Title: Putative monoglyceride lipase (mgl1) in Schizosaccharomyces pombe

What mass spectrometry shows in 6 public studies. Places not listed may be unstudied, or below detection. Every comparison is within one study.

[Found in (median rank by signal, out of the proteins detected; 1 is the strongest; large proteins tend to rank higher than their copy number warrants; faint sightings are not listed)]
- cultured cells	#510 of 1800 (4 studies, 270 to 750)

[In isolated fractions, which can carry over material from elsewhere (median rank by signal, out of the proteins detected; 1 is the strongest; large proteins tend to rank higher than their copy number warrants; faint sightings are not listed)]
- cultured cells, culture medium	#170 of 2800 (1 study)

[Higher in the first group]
- Schizosaccharomyces pombe whole-cell lysates; phosphate-free medium for 8 h vs before starvation: 1.4-fold
- Schizosaccharomyces pombe whole-cell lysates; phosphate-free medium for 12 h vs before starvation: 1.5-fold
- Schizosaccharomyces pombe whole-cell lysates; phosphate-free medium for 24 h vs before starvation: 1.7-fold